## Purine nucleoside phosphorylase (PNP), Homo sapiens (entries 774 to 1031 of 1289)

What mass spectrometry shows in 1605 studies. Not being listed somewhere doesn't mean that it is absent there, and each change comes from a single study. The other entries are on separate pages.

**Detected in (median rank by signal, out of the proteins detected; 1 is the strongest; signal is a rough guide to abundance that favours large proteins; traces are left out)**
pheochromocytoma cells [#1500 of 3600 (1 study)]
intrahepatic cholangiocarcinoma cell lines [#1300 of 2700 (1 study)]
U251 cells [#1900 of 5400 (3 studies, 1300 to 2100)]
right ventricle myocardium [#1300 of 2600 (1 study)]
PANC-1 and stellate cell co-culture [#1200 of 2200 (1 study)]
valve interstitial cells [#2200 of 7600 (1 study)]
left ventricle myocardium [#1400 of 2700 (2 studies, 1100 to 1600)]
outer annulus fibrosus [#1000 of 1500 (1 study)]
WI-38 cells [#1300 of 2500 (1 study)]
iPSC-derived neuronal cells [#2300 of 7600 (1 study)]
amygdala [#1100 of 1700 (1 study)]
SK-N-SH cells [#1500 of 3300 (1 study)]
451Lu cells [#1700 of 4000 (1 study)]
perirhinal cortex [#1900 of 4900 (1 study)]
exocrine pancreas [#2100 of 5800 (2 studies, 1400 to 2700)]
iPSC-derived cortical neurons [#2000 of 5500 (2 studies, 1700 to 2300)]
entorhinal cortex [#1900 of 4800 (1 study)]
MD55A3 cells [#2400 of 7700 (1 study)]
liver spheroids [#2100 of 5900 (1 study)]
left ventricle [#1900 of 5000 (5 studies, 1400 to 2500)]
H1944 cells [#1400 of 2700 (1 study)]
pericytes [#2200 of 6500 (1 study)]
foreskin fibroblasts [#1500 of 3000 (3 studies, 1100 to 3400)]
Hs 578T cells [#2100 of 5600 (2 studies, 710 to 3400)]
Tig120 fibroblasts [#1600 of 3500 (1 study)]
SNU-423 cells [#2300 of 6600 (1 study)]
breast cell lines [#1400 of 2300 (1 study)]
VL-17A cells [#2200 of 6100 (1 study)]
pericytes (Homo sapiens with Human immunodeficiency virus 1 with Severe acute respiratory syndrome coronavirus 2) [#2300 of 6500 (1 study)]
heart [#1600 of 3100 (4 studies, 460 to 2100)]
hepatic stellate cells [#2300 of 6400 (1 study)]
cardiac organoids [#2000 of 5100 (2 studies, 1300 to 2800)]
frontal cortex [#1700 of 3700 (5 studies, 1000 to 2300)]
pluripotent stem cell-derived neurons [#1800 of 4100 (1 study)]
white matter [#1700 of 3600 (3 studies, 1100 to 1800)]
CHP-212 cells [#1300 of 1900 (1 study)]
pericytes (Homo sapiens with Severe acute respiratory syndrome coronavirus 2) [#2300 of 6500 (1 study)]
mesangial cells [#2400 of 6800 (1 study)]
proximal tubular epithelial cells [#2300 of 6400 (1 study)]
Huh7 cells (Homo sapiens with Dengue virus) [#1200 of 1800 (1 study)]
heart left ventricle [#2200 of 5500 (3 studies, 1500 to 2200)]
nasal mucosa [#1400 of 2400 (2 studies, 480 to 2400)]
HSMM-C3 cells [#1900 of 4100 (1 study)]
blastocyst [#2200 of 5800 (1 study)]
iPSC-derived retinal pigment epithelium [#2600 of 7600 (1 study)]
CHLA-266 cells [#1600 of 2700 (1 study)]
KCNR cells [#2800 of 8700 (1 study)]
astrocytes (Homo sapiens with Severe acute respiratory syndrome coronavirus 2) [#2200 of 5600 (1 study)]
D283 Med cells [#2900 of 9600 (1 study)]
craniopharyngioma [#1800 of 3600 (1 study)]
frontal lobe [#1600 of 3000 (1 study)]
iPSC-derived neural cells [#2700 of 8300 (1 study)]
adipose tissue mast cells [#1700 of 3000 (1 study)]
skin mast cells [#1600 of 2900 (1 study)]
cortical neurons [#1400 of 2200 (1 study)]
iPSC-derived astrocytes (Homo sapiens with JC polyomavirus) [#2700 of 7600 (1 study)]
astrocytes (Homo sapiens with Human immunodeficiency virus 1 with Severe acute respiratory syndrome coronavirus 2) [#2300 of 5600 (1 study)]
neural stem cell spheroids [#1600 of 2600 (1 study)]
Purkinje cells [#1800 of 3400 (1 study)]
left atrium [#2300 of 5300 (1 study)]
prefrontal cortex [#2300 of 5100 (2 studies, 870 to 3600)]
skin tumor [#2500 of 6500 (1 study)]
right atrium [#2300 of 5300 (1 study)]
middle temporal gyrus [#1800 of 3200 (1 study)]
MAST109 cells [#3000 of 8700 (1 study)]
iPSC-derived cardiac cells [#2700 of 6800 (1 study)]
astrocytes [#2100 of 4000 (3 studies, 1300 to 2400)]
testis [#2100 of 3900 (2 studies, 1300 to 3000)]
melanoma tumor [#1800 of 2700 (1 study)]
sensorimotor cortex [#2000 of 3200 (1 study)]
Mast97 cells [#3300 of 8700 (1 study)]
parietal cortex [#2100 of 3700 (1 study)]
temporal lobe [#2200 of 3800 (1 study)]
bile duct [#2500 of 4600 (1 study)]
brain organoids (Homo sapiens with Oropouche virus) [#2700 of 5200 (1 study)]
iPSC-derived astrocytes [#3100 of 6800 (4 studies, 1400 to 3400)]
occipital cortex [#2300 of 3800 (1 study)]
K029A cells [#3100 of 6600 (1 study)]
differentiated neurons [#2200 of 3200 (1 study)]
NCI-H1650 cells [#2300 of 3300 (1 study)]
N/TERT-1 keratinocytes [#3300 of 6900 (1 study)]
prostate [#2700 of 4700 (2 studies, 1400 to 4000)]
right atrial appendage [#2600 of 3900 (1 study)]
intracellular in epithelial cells (Pseudomonas aeruginosa with Homo sapiens) [#2700 of 4200 (1 study)]
midbrain organoids [#3300 of 6300 (1 study)]
nasal epithelium ALI culture [#2700 of 4300 (1 study)]
nasal epithelium ALI culture (Homo sapiens with Severe acute respiratory syndrome coronavirus 2) [#2800 of 4300 (1 study)]
temporal cortex [#2900 of 4800 (2 studies, 2600 to 3300)]
embryoid bodies [#3800 of 7200 (1 study)]
interventricular septum [#3400 of 5400 (1 study)]
WM239A cells [#4000 of 7200 (1 study)]
Flp-In T-REx 293 cells [#4400 of 8300 (1 study)]
SK-MEL-28 cells [#5300 of 11000 (1 study)]
TIG-3 cells [#4200 of 6700 (1 study)]
2-cell embryo [#4000 of 6100 (1 study)]
SK-MEL-2 cells [#4700 of 8000 (1 study)]

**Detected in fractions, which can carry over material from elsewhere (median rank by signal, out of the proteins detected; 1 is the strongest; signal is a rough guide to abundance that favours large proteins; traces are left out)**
LS1034 cells, culture medium [#48 of 5700 (1 study)]
DiFi cells, supermeres [#52 of 1100 (2 studies, 35 to 70)]
HUVEC, culture medium [#110 of 3100 (1 study)]
placenta, culture medium [#37 of 360 (1 study)]
RKO cells, culture medium [#91 of 2200 (1 study)]
JEG-3 cells, extracellular vesicles (Homo sapiens with Zika virus) [#81 of 1600 (1 study)]
blood, depleted of abundant proteins [#55 of 710 (1 study)]
MDA-MB-468 cells, culture medium [#110 of 2400 (1 study)]
THP-1 cells, culture medium [#120 of 2000 (1 study)]
retina, lysis buffer extract [#170 of 4400 (1 study)]
U937 cells, culture medium [#120 of 2100 (1 study)]
MCF-7 cells, culture medium [#66 of 580 (1 study)]
THP-1 macrophages, culture medium [#90 of 1100 (2 studies, 88 to 93)]
MHCC97L cells, culture medium [#92 of 1100 (1 study)]
hemodialysis filter membrane eluate, eluate [#96 of 1000 (1 study)]
lung cancer cell lines, culture medium [#200 of 4100 (1 study)]
HEK293F cells, cytoplasm [#230 of 5700 (1 study)]
MEG-01 cells, secretome [#150 of 2300 (1 study)]
MIA PaCa-2 cells, soluble fraction [#140 of 2000 (1 study)]
red blood cells, membranes [#120 of 1100 (1 study)]
pancreatic ductal adenocarcinoma cells, secretome [#200 of 3100 (1 study)]
neutrophils, cytosol [#110 of 980 (2 studies, 110 to 120)]
platelets, extracellular vesicles [#100 of 810 (1 study)]
pancreatic cancer cells, culture medium [#130 of 1300 (1 study)]
HPDE cells, culture medium [#160 of 2000 (1 study)]
pancreatic cancer stem cells, culture medium [#140 of 1400 (1 study)]
HBEC3-KT cells, culture medium [#79 of 460 (1 study)]
PLB-985 cells, extracellular vesicles [#150 of 1500 (1 study)]
fibroblasts, culture medium [#140 of 1300 (1 study)]
endometrial stromal cells, culture medium [#94 of 620 (1 study)]
HT-29 cells, culture medium [#180 of 2200 (1 study)]
lung microvascular endothelial cells, culture medium [#66 of 300 (1 study)]
HCT116 cells, culture medium [#200 of 2400 (2 studies, 180 to 220)]
H3255 cells, culture medium [#120 of 840 (1 study)]
SW480 cells, culture medium [#240 of 3700 (2 studies, 200 to 280)]
HaCaT cells, culture medium [#120 of 890 (2 studies, 93 to 150)]
PLB-985 cells, extracellular vesicles (Homo sapiens with Aspergillus fumigatus) [#160 of 1500 (1 study)]
MIA PaCa-2 cells, culture medium [#210 of 2600 (2 studies, 160 to 260)]
H1975 cells, culture medium [#130 of 920 (2 studies, 110 to 150)]
LoVo cells, culture medium [#190 of 2100 (1 study)]
MDA-MB-231 cells, culture medium [#230 of 2800 (2 studies, 220 to 240)]
JEG-3 cells, extracellular vesicles [#170 of 1600 (1 study)]
HEK293 cells, cytosol [#200 of 2200 (2 studies, 150 to 250)]
3D bone model, culture medium [#210 of 2300 (1 study)]
pancreatic cancer cell lines, culture medium [#240 of 2900 (2 studies, 220 to 250)]
HS-5 cells, culture medium [#190 of 1900 (1 study)]
platelets, secretome [#200 of 1900 (1 study)]
endothelial cells, soluble fraction [#100 of 530 (1 study)]
HEK293F cells, cytosol [#240 of 2900 (1 study)]
MCF-7 cells, extracellular vesicles [#210 of 2000 (1 study)]
gastric mucus, mucus [#150 of 970 (1 study)]
Caco-2 cells, culture medium [#220 of 2100 (2 studies, 120 to 310)]
induced pluripotent stem cells, culture medium [#200 of 1600 (1 study)]
H522 cells, culture medium [#180 of 1300 (1 study)]
bronchoalveolar lavage fluid, depleted of abundant proteins [#210 of 1700 (1 study)]
HPDE H6c7 cells, culture medium [#120 of 510 (1 study)]
leukocyte- and platelet-rich fibrin, culture medium [#150 of 900 (1 study)]
fibroblasts, cytosol (Homo sapiens with Murine respirovirus) [#400 of 5900 (1 study)]
activated naive B cells, cytoplasm [#120 of 560 (1 study)]
HCT116 cells, cytoplasm [#280 of 3000 (2 studies, 120 to 450)]
retina, RIPA buffer extract [#350 of 4600 (1 study)]
blood vessel organoids, secretome [#120 of 510 (1 study)]
HEK293 cells, soluble fraction [#350 of 4300 (1 study)]
AsPC-1 cells, culture medium [#200 of 1300 (1 study)]
red blood cells, membrane vesicles [#110 of 410 (1 study)]
H2228 cells, culture medium [#200 of 1300 (1 study)]
angular gyrus, sarkosyl-insoluble fraction [#350 of 4000 (1 study)]
colorectal cancer cell lines, culture medium [#360 of 4100 (1 study)]
breast cancer cell lines, culture medium [#220 of 1500 (1 study)]
keratinocytes, culture medium [#230 of 1600 (1 study)]
glioblastoma cells, culture medium [#280 of 2300 (2 studies, 94 to 460)]
HepG2 cells, culture medium [#200 of 1100 (1 study)]
cancer-associated fibroblasts, culture medium [#370 of 4100 (1 study)]
blood plasma, depleted of abundant proteins [#190 of 1000 (5 studies, 70 to 560)]
MDA-MB-231 cells, sheddome supernatant [#270 of 2100 (1 study)]
apoptotic bodies, extracellular vesicles [#290 of 2200 (1 study)]
neutrophils, neutrophil extracellular traps [#160 of 640 (1 study)]
16HBE14o- cells, extracellular vesicles [#210 of 1200 (1 study)]
Jurkat cells, extracellular vesicles [#420 of 4600 (1 study)]
HCC4006 cells, culture medium [#180 of 850 (1 study)]
SW1573 cells, culture medium [#200 of 970 (1 study)]
BxPC-3 cells, culture medium [#330 of 2600 (1 study)]
H1703 cells, culture medium [#210 of 1100 (1 study)]
lung, soluble fraction [#310 of 2300 (1 study)]
PC-3 cells, extracellular vesicles [#390 of 3600 (1 study)]
neuroblastoma tumoroids, culture medium [#230 of 1200 (1 study)]
SUIT-2 cells, culture medium [#280 of 1900 (1 study)]
HEK293 cells, culture medium [#330 of 2500 (1 study)]
MDA-MB-231 cells, cytosol [#440 of 4200 (1 study)]
fibroblasts, cytosol [#520 of 6100 (1 study)]
pancreatic stellate cells, culture medium [#310 of 2100 (1 study)]
colorectal cancer organoids, culture medium [#420 of 3700 (1 study)]
MOLM-14 cells, extracellular vesicles [#380 of 2800 (1 study)]
K562 cells, NP-40-soluble fraction [#520 of 5400 (1 study)]
BLaER1 cells, chromatin [#490 of 4800 (1 study)]
BEAS-2B cells, cytoplasm [#460 of 3800 (1 study)]
monocyte-derived macrophages, culture medium [#220 of 930 (1 study)]
HNSCC cell lines, culture medium [#400 of 3000 (1 study)]
NGP cells, plasma membrane [#550 of 5500 (1 study)]
PANC-1 cells, culture medium [#350 of 2200 (2 studies, 290 to 410)]
tumoroids, culture medium [#210 of 760 (1 study)]
umbilical vein endothelial cells, mitochondria (Homo sapiens with Acinetobacter baumannii) [#380 of 2600 (1 study)]
hippocampus, RIPA buffer extract [#490 of 4200 (1 study)]
brain microvascular endothelial cells, culture medium [#320 of 1700 (1 study)]
kidney organoids, cellular fraction [#500 of 4100 (1 study)]
MDA-MB-231 cells, extracellular vesicles [#320 of 1600 (2 studies, 270 to 360)]
COLO 205 cells, culture medium [#370 of 2200 (1 study)]
blood serum, depleted of abundant proteins [#280 of 1200 (1 study)]
A431 cells, culture medium [#280 of 1100 (1 study)]
amniotic fluid, extracellular vesicles [#530 of 4100 (2 studies, 460 to 590)]
breast cancer bone metastatic cells, Dact1 condensates [#270 of 1100 (1 study)]
KG-1a cells, SMA-resistant membranes [#440 of 2700 (1 study)]
16HBE14o- cells, microvesicles (Homo sapiens with Mycobacteroides abscessus) [#570 of 4500 (1 study)]
skin, cellular extract [#340 of 1500 (1 study)]
SiHa cells, cytoplasm [#410 of 2200 (1 study)]
MCF10A cells, extracellular vesicles [#410 of 2100 (1 study)]
HEK293T cells, culture medium [#360 of 1600 (1 study)]
kidney organoids, extracellular matrix [#550 of 3500 (1 study)]
LAPC-4 cells, extracellular vesicles [#710 of 5600 (1 study)]
engineered vascular tissue, soluble extract [#870 of 8100 (1 study)]
IMR-90 cells, soluble fraction [#820 of 7100 (1 study)]
blood plasma, extracellular vesicles [#380 of 1500 (3 studies, 240 to 460)]
Brodmann area 39 cortex, sarkosyl-insoluble fraction [#350 of 1200 (1 study)]
glomerulus, cellular fraction [#500 of 2300 (1 study)]
AGS cells, extracellular vesicles [#400 of 1400 (1 study)]
bone marrow mesenchymal stromal cells, culture medium [#460 of 1900 (1 study)]
stomach, ultrafiltrate below 10 kDa [#440 of 1700 (1 study)]
brain microvascular endothelial cells, extracellular vesicles [#420 of 1500 (1 study)]
hippocampus, lysis buffer extract [#720 of 4300 (1 study)]
urine, extracellular vesicles [#570 of 2700 (3 studies, 180 to 640)]
spinal cord, synaptoneurosomes [#820 of 5500 (1 study)]
pancreatic cancer cell lines, cell surface [#700 of 3600 (1 study)]
HT-29 cells, extracellular vesicles [#570 of 2300 (1 study)]
NBL-S cells, plasma membrane [#840 of 4800 (1 study)]
HIPEC cells, extracellular vesicles (Homo sapiens with Human betaherpesvirus 5) [#580 of 2300 (1 study)]
KM12L4a cells, culture medium [#640 of 2700 (1 study)]
HIPEC cells, extracellular vesicles [#580 of 2200 (1 study)]
HCT116 cells, extracellular vesicles [#540 of 1800 (1 study)]
HCT116 cells, nucleus [#810 of 3500 (1 study)]
Man-13 embryonic stem cells, culture medium [#680 of 2300 (1 study)]
myotubes, culture medium [#710 of 2500 (1 study)]
16HBE14o- cells, microvesicles [#890 of 3800 (1 study)]
HBEC34-KT cells, culture medium [#1000 of 5000 (1 study)]
SK-N-BE(2)-C cells, plasma membrane [#1000 of 4900 (1 study)]
HEK293F cells, nucleus [#1100 of 5100 (1 study)]
ascites, extracellular vesicles [#840 of 2900 (1 study)]
bronchial epithelial cells, mucus [#1000 of 4000 (1 study)]
white matter, extracellular vesicles [#960 of 3500 (1 study)]
neuroblastoma xenograft, plasma membrane [#1100 of 4300 (1 study)]
nasal epithelial cells, mucus [#1100 of 4000 (1 study)]
A549 cells, late endosomes (Homo sapiens with Influenza A virus) [#1600 of 7200 (1 study)]
Huh7 cells, cytoplasm [#1400 of 5700 (1 study)]
foreskin fibroblasts, cytoplasm [#1600 of 5900 (1 study)]
HEK293T cells, microsomes [#1700 of 6400 (1 study)]
A549 cells, early endosomes (Homo sapiens with Influenza A virus) [#1900 of 7400 (1 study)]

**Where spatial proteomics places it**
cytosol [U2OS cells, Flp-In 293 cells, HEK293 cells, SGBS adipocytes, SGBS preadipocytes, THP-1 cells, iNeurons, CFBE41o- cells, A549 cells]

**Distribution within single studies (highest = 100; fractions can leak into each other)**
haematopoietic and lymphoid cancer cell lines 100, thyroid cancer cells 72, large intestine cancer cell lines 52, stomach cancer cell lines 48, down to central nervous system cancer cell lines 23
HBMEC/ciB cells plasma membrane 100, HBMEC/ciB cells crude membranes 96, hCMEC/D3 cells plasma membrane 32, hCMEC/D3 cells crude membranes 29
SK-BR-3 cells 100, HCC1954 cells 88, HCC1937 cells 72, HCC1187 cells 71, down to HCC1569 cells 42
induced pluripotent stem cells 100, cortical neurons 47, neural progenitor cells 44
liver sinusoidal endothelial cells 100, hepatocytes 69, Kupffer cells 67, hepatic stellate cells 16
RKO cells 100, HT-29 cells 71, induced pluripotent stem cells 48